Human blood plasma from healthy women after depletion of 14 abundant proteins [1-422 of 845]

Blood plasma was collected from healthy adult women who served as controls in a search for blood biomarkers of high-grade serous ovarian cancer. Before digestion and label-free LC-MS/MS, the plasma was passed over an immunoaffinity column that removes the fourteen most abundant plasma proteins, including albumin, immunoglobulins G, A and M, transferrin, haptoglobin, fibrinogen, complement C3 and alpha-2-macroglobulin. Depletion lets less abundant plasma proteins be detected more deeply.

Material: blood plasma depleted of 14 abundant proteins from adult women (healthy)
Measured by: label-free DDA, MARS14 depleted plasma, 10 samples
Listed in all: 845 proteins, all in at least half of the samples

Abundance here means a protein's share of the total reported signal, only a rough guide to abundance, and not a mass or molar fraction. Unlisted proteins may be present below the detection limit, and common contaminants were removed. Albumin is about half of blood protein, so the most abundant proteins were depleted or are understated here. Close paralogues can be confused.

symbol	protein	abundance (ppm)
HPX	Hemopexin	90000
APOB	Apolipoprotein B-100	64000
CP	Ceruloplasmin	54000
CFH	Complement factor H	47000
SERPINA3	Alpha-1-antichymotrypsin	42000
ITIH1	Inter-alpha-trypsin inhibitor heavy chain H1	30000
TF	Serotransferrin	29000
APOA4	Apolipoprotein A-IV	28000
AHSG	Alpha-2-HS-glycoprotein	26000
F2	Prothrombin	26000
GC	Vitamin D-binding protein	26000
C3	Complement C3	25000
CFB	Complement factor B	23000
ITIH2	Inter-alpha-trypsin inhibitor heavy chain H2	21000
HP	Haptoglobin	20000
C4BPA	C4b-binding protein alpha chain	19000
SERPINC1	Antithrombin-III	19000
SERPING1	Plasma protease C1 inhibitor	17000
AMBP	Protein AMBP	17000
VTN	Vitronectin	14000
A1BG	Alpha-1B-glycoprotein	14000
PLG	Plasminogen	13000
APOH	Beta-2-glycoprotein 1	13000
A2M	Alpha-2-macroglobulin	12000
AZGP1	Zinc-alpha-2-glycoprotein	12000
C5	Complement C5	12000
CLU	Clusterin	12000
AGT	Angiotensinogen	11000
IGHM	Immunoglobulin heavy constant mu	10000
C9	Complement component C9	9900
PPBP	Platelet basic protein	8800
APOA1	Apolipoprotein A-I	8700
IGKC	Immunoglobulin kappa constant	8700
AFM	Afamin	7200
FGB	Fibrinogen beta chain	6800
SERPIND1	Heparin cofactor 2	5900
SERPINF2	Alpha-2-antiplasmin	5700
APOE	Apolipoprotein E	5500
FN1	Fibronectin	5000
C1S	Complement C1s subcomponent	4500
C1QB	Complement C1q subcomponent subunit B	4400
PFN1	Profilin-1	3900
FGA	Fibrinogen alpha chain	3900
FGG	Fibrinogen gamma chain	3900
C6	Complement component C6	3700
CFI	Complement factor I	3600
SERPINF1	Pigment epithelium-derived factor	3400
CA1	Carbonic anhydrase 1	3200
IGHA1	Immunoglobulin heavy constant alpha 1	3200
C4B	Complement C4-B	3200
C1QC	Complement C1q subcomponent subunit C	3000
PGLYRP2	N-acetylmuramoyl-L-alanine amidase	2800
HRG	Histidine-rich glycoprotein	2800
ITIH3	Inter-alpha-trypsin inhibitor heavy chain H3	2800
PROS1	Vitamin K-dependent protein S	2700
C7	Complement component C7	2700
RBP4	Retinol-binding protein 4	2600
APCS	Serum amyloid P-component	2500
SERPINA7	Thyroxine-binding globulin	2500
C8G	Complement component C8 gamma chain	2300
IGHG3	Immunoglobulin heavy constant gamma 3	2200
GSN	Gelsolin	2200
SERPINA4	Kallistatin	2100
LCP1	Plastin-2	2000
KLKB1	Plasma kallikrein	2000
IGLC2	Immunoglobulin lambda constant 2	2000
CPN2	Carboxypeptidase N subunit 2	1900
IGFALS	Insulin-like growth factor-binding protein complex acid labile subunit	1800
C2	Complement C2	1700
PNP	Purine nucleoside phosphorylase	1600
YWHAZ	14-3-3 protein zeta/delta	1600
PON1	Serum paraoxonase/arylesterase 1	1500
F9	Coagulation factor IX	1300
FERMT3	Fermitin family homolog 3	1300
F5	Coagulation factor V	1300
LRG1	Leucine-rich alpha-2-glycoprotein	1300
F13B	Coagulation factor XIII B chain	1200
C8A	Complement component C8 alpha chain	1100
F12	Coagulation factor XII	1100
GPLD1	Phosphatidylinositol-glycan-specific phospholipase D	1000
TTR	Transthyretin	1000
FCN3	Ficolin-3	1000
FBLN1	Fibulin-1	990
APOC3	Apolipoprotein C-III	980
C1R	Complement C1r subcomponent	970
GAPDH	Glyceraldehyde-3-phosphate dehydrogenase	940
ATRN	Attractin	930
ECM1	Extracellular matrix protein 1	910
HBA1	Hemoglobin subunit alpha	890
C8B	Complement component C8 beta chain	870
CFL1	Cofilin-1	870
SERPINA5	Plasma serine protease inhibitor	820
THBS1	Thrombospondin-1	810
HABP2	Factor VII-activating protease	800
CLEC3B	Tetranectin	790
F10	Coagulation factor X	790
F13A1	Coagulation factor XIII A chain	780
ALB	Albumin	770
CFHR1	Complement factor H-related protein 1	750
CPB2	Carboxypeptidase B2	710
PPIA	Peptidyl-prolyl cis-trans isomerase A	710
PDLIM1	PDZ and LIM domain protein 1	690
CD5L	CD5 antigen-like	680
FETUB	Fetuin-B	680
S100A8	Protein S100-A8	680
TAGLN2	Transgelin-2	670
LUM	Lumican	660
SERPINA6	Corticosteroid-binding globulin	640
APOD	Apolipoprotein D	620
CNDP1	Beta-Ala-His dipeptidase	600
APOC2	Apolipoprotein C-II	570
WDR1	WD repeat-containing protein 1	560
CST3	Cystatin-C	560
PZP	Pregnancy zone protein	540
ENO1	Alpha-enolase	530
PKM	Pyruvate kinase PKM	520
HSPA5	Endoplasmic reticulum chaperone BiP	510
CALM1	Calmodulin-1	500
TPM3	Tropomyosin alpha-3 chain	490
GPX3	Glutathione peroxidase 3	490
HGFAC	Hepatocyte growth factor activator serine protease	480
IGLL5	Immunoglobulin lambda-like polypeptide 5	480
ALDOA	Fructose-bisphosphate aldolase A	470
PGK1	Phosphoglycerate kinase 1	450
IGHD	Immunoglobulin heavy constant delta	450
ACTA1	Actin, alpha skeletal muscle	430
ZYX	Zyxin	430
FLNA	Filamin-A	430
ARHGDIB	Rho GDP-dissociation inhibitor 2	400
IGFBP3	Insulin-like growth factor-binding protein 3	400
MST1	Hepatocyte growth factor-like protein	380
LDHB	L-lactate dehydrogenase B chain	370
SERPINA10	Protein Z-dependent protease inhibitor	370
CA2	Carbonic anhydrase 2	370
FCGBP	IgGFc-binding protein	370
CD14	Monocyte differentiation antigen CD14	360
CFD	Complement factor D	320
HSPA8	Heat shock cognate 71 kDa protein	310
HBD	Hemoglobin subunit delta	310
S100A9	Protein S100-A9	310
PPIB	Peptidyl-prolyl cis-trans isomerase B	310
VWF	von Willebrand factor	310
EFEMP1	EGF-containing fibulin-like extracellular matrix protein 1	300
TPM4	Tropomyosin alpha-4 chain	300
CFHR2	Complement factor H-related protein 2	300
SELENOP	Selenoprotein P	290
VCP	Transitional endoplasmic reticulum ATPase	290
RSU1	Ras suppressor protein 1	270
C4BPB	C4b-binding protein beta chain	250
PRDX6	Peroxiredoxin-6	250
MASP2	Mannan-binding lectin serine protease 2	250
CAT	Catalase	240
C1RL	Complement C1r subcomponent-like protein	240
IGHA2	Immunoglobulin heavy constant alpha 2	230
BTD	Biotinidase	220
GP1BA	Platelet glycoprotein Ib alpha chain	220
PDIA3	Protein disulfide-isomerase A3	220
F11	Coagulation factor XI	210
BLVRB	Flavin reductase (NADPH)	210
GSTP1	Glutathione S-transferase P	200
IGHV4-34	Immunoglobulin heavy variable 4-34	200
ILK	Scaffold protein ILK	200
ARHGDIA	Rho GDP-dissociation inhibitor 1	200
HSP90B1	Endoplasmin	190
CFP	Properdin	190
TPI1	Triosephosphate isomerase	190
JCHAIN	Immunoglobulin J chain	190
TNXB	Tenascin-X	190
LYVE1	Lymphatic vessel endothelial hyaluronic acid receptor 1	180
CDH5	Cadherin-5	180
PARK7	Parkinson disease protein 7	180
CALD1	Caldesmon	170
LBP	Lipopolysaccharide-binding protein	170
ARPC4	Actin-related protein 2/3 complex subunit 4	170
CPN1	Carboxypeptidase N catalytic chain	170
PROZ	Vitamin K-dependent protein Z	170
LIMS1	LIM and senescent cell antigen-like-containing domain protein 1	170
COMP	Cartilage oligomeric matrix protein	170
QSOX1	Sulfhydryl oxidase 1	170
PARVB	Beta-parvin	170
CFHR5	Complement factor H-related protein 5	160
IGLV1-47	Immunoglobulin lambda variable 1-47	160
ACTR2	Actin-related protein 2	150
SHBG	Sex hormone-binding globulin	150
SERPINB1	Leukocyte elastase inhibitor	150
CAP1	Adenylyl cyclase-associated protein 1	140
CAVIN2	Caveolae-associated protein 2	140
LTF	Lactotransferrin	140
LYZ	Lysozyme C	140
ACTR3	Actin-related protein 3	140
SELL	L-selectin	130
BCHE	Cholinesterase	130
SERPINA1	Alpha-1-antitrypsin	130
MBL2	Mannose-binding protein C	130
CLIC1	Chloride intracellular channel protein 1	120
CSRP1	Cysteine and glycine-rich protein 1	120
HPR	Haptoglobin-related protein	120
GSTO1	Glutathione S-transferase omega-1	110
CTSD	Cathepsin D	110
YWHAE	14-3-3 protein epsilon	110
ORM2	Alpha-1-acid glycoprotein 2	110
VASP	Vasodilator-stimulated phosphoprotein	110
ACTN4	Alpha-actinin-4	110
EIF5A	Eukaryotic translation initiation factor 5A-1	110
IGKV2-40	Immunoglobulin kappa variable 2-40	110
PCYOX1	Prenylcysteine oxidase 1	110
TXN	Thioredoxin	110
PCOLCE	Procollagen C-endopeptidase enhancer 1	100
MAN1A1	Mannosyl-oligosaccharide 1,2-alpha-mannosidase IA	100
LDHA	L-lactate dehydrogenase A chain	100
PROC	Vitamin K-dependent protein C	100
CAPZB	F-actin-capping protein subunit beta	100
COL6A3	Collagen alpha-3(VI) chain	100
ARPC2	Actin-related protein 2/3 complex subunit 2	99
PRDX1	Peroxiredoxin-1	99
GGH	Gamma-glutamyl hydrolase	98
APOL1	Apolipoprotein L1	98
CORO1C	Coronin-1C	97
NME1	Nucleoside diphosphate kinase A	95
ARPC1B	Actin-related protein 2/3 complex subunit 1B	94
CRTAC1	Cartilage acidic protein 1	92
PEPD	Xaa-Pro dipeptidase	91
TALDO1	Transaldolase	90
CHL1	Neural cell adhesion molecule L1-like protein	88
P4HB	Protein disulfide-isomerase	87
S100A4	Protein S100-A4	86
PRDX2	Peroxiredoxin-2	86
CALR	Calreticulin	85
SPARC	SPARC	84
NID1	Nidogen-1	83
MANF	Mesencephalic astrocyte-derived neurotrophic factor	82
TGFBI	Transforming growth factor-beta-induced protein ig-h3	82
PTPRJ	Receptor-type tyrosine-protein phosphatase eta	80
SNCA	Alpha-synuclein	80
NCAM1	Neural cell adhesion molecule 1	80
IGHV5-51	Immunoglobulin heavy variable 5-51	79
CNN2	Calponin-2	78
PDIA6	Protein disulfide-isomerase A6	77
HSPA1B	Heat shock 70 kDa protein 1B	75
CAPN1	Calpain-1 catalytic subunit	74
LTBP1	Latent-transforming growth factor beta-binding protein 1	74
SAA4	Serum amyloid A-4 protein	74
TREML1	Trem-like transcript 1 protein	71
C4A	Complement C4-A	71
GPI	Glucose-6-phosphate isomerase	71
PGAM1	Phosphoglycerate mutase 1	69
LGALSL	Galectin-related protein	69
IL1RAP	Interleukin-1 receptor accessory protein	67
VASN	Vasorin	67
GDI2	Rab GDP dissociation inhibitor beta	67
RAB7A	Ras-related protein Rab-7a	67
ENPP2	Autotaxin	67
HSP90AA1	Heat shock protein HSP 90-alpha	66
GSR	Glutathione reductase, mitochondrial	66
ADIPOQ	Adiponectin	65
IGHG1	Immunoglobulin heavy constant gamma 1	65
PDIA4	Protein disulfide-isomerase A4	65
CRP	C-reactive protein	63
IGF2	Insulin-like growth factor 2	63
MCAM	Cell surface glycoprotein MUC18	63
CD163	Scavenger receptor cysteine-rich type 1 protein M130	63
ABI3BP	Target of Nesh-SH3	63
MYH9	Myosin-9	62
LCAT	Phosphatidylcholine-sterol acyltransferase	62
DPP4	Dipeptidyl peptidase 4	62
SOD1	Superoxide dismutase [Cu-Zn]	61
LASP1	LIM and SH3 domain protein 1	61
DBH	Dopamine beta-hydroxylase	61
ANXA3	Annexin A3	61
ICAM1	Intercellular adhesion molecule 1	60
TKT	Transketolase	60
ARPC5	Actin-related protein 2/3 complex subunit 5	60
HSPA4	Heat shock 70 kDa protein 4	60
OLFM1	Noelin	60
MAPRE1	Microtubule-associated protein RP/EB family member 1	59
MAPRE2	Microtubule-associated protein RP/EB family member 2	58
MDH1	Malate dehydrogenase, cytoplasmic	57
CDH13	Cadherin-13	57
PF4	Platelet factor 4	57
PVR	Poliovirus receptor	57
VCAM1	Vascular cell adhesion protein 1	56
MMRN1	Multimerin-1	56
UBA1	Ubiquitin-like modifier-activating enzyme 1	56
DUSP3	Dual specificity protein phosphatase 3	56
CORO1A	Coronin-1A	54
FHL1	Four and a half LIM domains protein 1	54
UBE2N	Ubiquitin-conjugating enzyme E2 N	53
TFRC	Transferrin receptor protein 1	52
MTPN	Myotrophin	52
CAPZA1	F-actin-capping protein subunit alpha-1	50
DSG2	Desmoglein-2	50
GSS	Glutathione synthetase	49
PI16	Peptidase inhibitor 16	49
ANXA1	Annexin A1	49
LGALS3BP	Galectin-3-binding protein	49
PTPN6	Tyrosine-protein phosphatase non-receptor type 6	48
IGHG2	Immunoglobulin heavy constant gamma 2	48
PRG4	Proteoglycan 4	47
ALDOB	Fructose-bisphosphate aldolase B	47
ARF3	ADP-ribosylation factor 3	47
NRP1	Neuropilin-1	46
IGFBP2	Insulin-like growth factor-binding protein 2	46
MYL12B	Myosin regulatory light chain 12B	45
TYMP	Thymidine phosphorylase	44
HSPG2	Basement membrane-specific heparan sulfate proteoglycan core protein	44
TIMP1	Metalloproteinase inhibitor 1	43
ST13	Hsc70-interacting protein	43
GDI1	Rab GDP dissociation inhibitor alpha	43
YWHAG	14-3-3 protein gamma	43
ORM1	Alpha-1-acid glycoprotein 1	42
RARRES2	Retinoic acid receptor responder protein 2	42
CDH1	Cadherin-1	41
ARHGAP1	Rho GTPase-activating protein 1	41
TPP2	Tripeptidyl-peptidase 2	41
PRDX5	Peroxiredoxin-5, mitochondrial	40
PGM1	Phosphoglucomutase-1	40
WDR44	WD repeat-containing protein 44	40
BIN2	Bridging integrator 2	39
TGFB1	Transforming growth factor beta-1 proprotein	39
SEPTIN2	Septin-2	39
CRKL	Crk-like protein	39
IGKV3-20	Immunoglobulin kappa variable 3-20	39
ADH5	Alcohol dehydrogenase class-3	38
UMOD	Uromodulin	38
THBS4	Thrombospondin-4	38
CD44	CD44 antigen	37
IGKV3D-15	Immunoglobulin kappa variable 3D-15	37
TNC	Tenascin	36
YARS1	Tyrosine--tRNA ligase, cytoplasmic	36
HSP90AB1	Heat shock protein HSP 90-beta	36
NEXN	Nexilin	36
RNH1	Ribonuclease inhibitor	36
LPA	Apolipoprotein(a)	36
ICAM2	Intercellular adhesion molecule 2	35
PLEK	Pleckstrin	35
MYL6	Myosin light polypeptide 6	35
LCN2	Neutrophil gelatinase-associated lipocalin	34
ESD	S-formylglutathione hydrolase	34
APOA2	Apolipoprotein A-II	34
IGFBP6	Insulin-like growth factor-binding protein 6	33
IGFBP4	Insulin-like growth factor-binding protein 4	33
YWHAB	14-3-3 protein beta/alpha	33
CAPNS1	Calpain small subunit 1	33
NSFL1C	NSFL1 cofactor p47	33
MYLK	Myosin light chain kinase, smooth muscle	33
ENSA	Alpha-endosulfine	32
PRKCSH	Glucosidase 2 subunit beta	32
PTGDS	Prostaglandin-H2 D-isomerase	32
ANPEP	Aminopeptidase N	31
PEBP1	Phosphatidylethanolamine-binding protein 1	31
COLEC11	Collectin-11	30
YWHAH	14-3-3 protein eta	30
COLEC10	Collectin-10	30
ALDH1A1	Aldehyde dehydrogenase 1A1	30
SOD3	Extracellular superoxide dismutase [Cu-Zn]	30
IGHV3-23	Immunoglobulin heavy variable 3-23	30
LTA4H	Leukotriene A-4 hydrolase	30
UBA7	Ubiquitin-like modifier-activating enzyme 7	30
PSMA5	Proteasome subunit alpha type-5	30
MSN	Moesin	30
GP5	Platelet glycoprotein V	30
PON3	Serum paraoxonase/lactonase 3	29
PGD	6-phosphogluconate dehydrogenase, decarboxylating	29
PGM2	Phosphopentomutase	29
ALAD	Delta-aminolevulinic acid dehydratase	29
ANXA5	Annexin A5	29
CCT8	T-complex protein 1 subunit theta	28
IGKV2-30	Immunoglobulin kappa variable 2-30	28
HYOU1	Hypoxia up-regulated protein 1	28
MPO	Myeloperoxidase	28
PIP4K2A	Phosphatidylinositol 5-phosphate 4-kinase type-2 alpha	28
BPGM	Bisphosphoglycerate mutase	28
CD109	CD109 antigen	28
CLIC4	Chloride intracellular channel protein 4	27
SELENBP1	Methanethiol oxidase	27
RAB14	Ras-related protein Rab-14	27
DNM1L	Dynamin-1-like protein	27
EHD3	EH domain-containing protein 3	27
EEF1G	Elongation factor 1-gamma	27
PSME1	Proteasome activator complex subunit 1	26
ACE	Angiotensin-converting enzyme	26
RAB1A	Ras-related protein Rab-1A	26
SH3BGRL3	SH3 domain-binding glutamic acid-rich-like protein 3	26
NAP1L1	Nucleosome assembly protein 1-like 1	26
ERAP1	Endoplasmic reticulum aminopeptidase 1	26
EHD1	EH domain-containing protein 1	26
GP6	Platelet glycoprotein VI	25
NAPA	Alpha-soluble NSF attachment protein	25
SPARCL1	SPARC-like protein 1	25
PLIN3	Perilipin-3	25
LRP1	Prolow-density lipoprotein receptor-related protein 1	25
F7	Coagulation factor VII	25
UNC13D	Protein unc-13 homolog D	25
FBN1	Fibrillin-1	25
PAFAH1B1	Platelet-activating factor acetylhydrolase IB subunit beta	24
ADGRF5	Adhesion G protein-coupled receptor F5	24
GSDMD	Gasdermin-D	24
IGHV3-7	Immunoglobulin heavy variable 3-7	24
SERPINB6	Serpin B6	24
AK1	Adenylate kinase isoenzyme 1	23
RPS27A	Ubiquitin-ribosomal protein eS31 fusion protein	23
ERP29	Endoplasmic reticulum resident protein 29	23
IL6ST	Interleukin-6 receptor subunit beta	23
SRGN	Serglycin	23
TPD52L2	Tumor protein D54	23
RAD23B	UV excision repair protein RAD23 homolog B	23
USP14	Ubiquitin carboxyl-terminal hydrolase 14	22
BTK	Tyrosine-protein kinase BTK	22
ANGPTL3	Angiopoietin-related protein 3	22
RGS10	Regulator of G-protein signaling 10	22
KIT	Mast/stem cell growth factor receptor Kit	22
PTPRG	Receptor-type tyrosine-protein phosphatase gamma	22
GRB2	Growth factor receptor-bound protein 2	22
PSMA6	Proteasome subunit alpha type-6	22
G6PD	Glucose-6-phosphate 1-dehydrogenase	22
APEH	Acylamino-acid-releasing enzyme	22
CSK	Tyrosine-protein kinase CSK	22
CDV3	Protein CDV3 homolog	22
SND1	Staphylococcal nuclease domain-containing protein 1	21
CTBS	Di-N-acetylchitobiase	21
RAN	GTP-binding nuclear protein Ran	21
SH3BGRL	Adapter SH3BGRL	21

Hemopexin, apolipoprotein B-100, ceruloplasmin and complement factor H lead the list, as expected once the dominant plasma proteins are removed. Several targets of the depletion column, such as transferrin, complement C3, haptoglobin, alpha-2-macroglobulin and apolipoprotein A-I, are still detected at moderate levels because depletion is incomplete. Platelet proteins (platelet basic protein, profilin-1) and a red cell protein (carbonic anhydrase 1) point to some platelet and erythrocyte material in the plasma.